**BT_1226 Putative long-chain-fatty-acid--CoA ligase in Bacteroides thetaiotaomicron [Q8A8E1]**

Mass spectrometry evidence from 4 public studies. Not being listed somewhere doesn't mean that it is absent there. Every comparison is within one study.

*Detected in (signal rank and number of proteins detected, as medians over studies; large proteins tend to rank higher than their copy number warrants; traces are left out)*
- cultured cells (Bacteroides thetaiotaomicron with Agathobacter rectalis)  rank 380 of 2000 (1 study)
- cultured cells  rank 480 of 1900 (4 studies, 230 to 730)

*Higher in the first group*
- mucin vs glucose as sole carbon source [Bacteroides thetaiotaomicron VPI-5482 cultures in minimal medium]: 1.9× (n=3)
- soy protein vs glucose as sole carbon source [Bacteroides thetaiotaomicron VPI-5482 cultures in minimal medium]: 1.6× (n=3)

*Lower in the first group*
- rokA deletion in ppGpp0 background vs ppGpp0 alone [whole cells of Bacteroides thetaiotaomicron VPI-5482]: 1.5× (n=6)